Twisted gastrulation BMP signaling modulator 1 (TWSG1), Chlorocebus sabaeus [A0A0D9RY98]

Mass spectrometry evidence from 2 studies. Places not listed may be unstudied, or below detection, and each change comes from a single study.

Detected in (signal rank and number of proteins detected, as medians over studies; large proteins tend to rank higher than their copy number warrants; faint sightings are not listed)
• Vero E6 cells; rank 3000 of 6100 (1 study)
• Vero E6 cells (Chlorocebus sabaeus with Severe acute respiratory syndrome coronavirus 2); rank 3600 of 6100 (1 study)
• COS-7 cells; rank 5300 of 7900 (1 study)

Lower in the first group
• Vero E6 African green monkey kidney cells | SARS-CoV-2 infection (24 h) vs mock | 1.3x (n=3)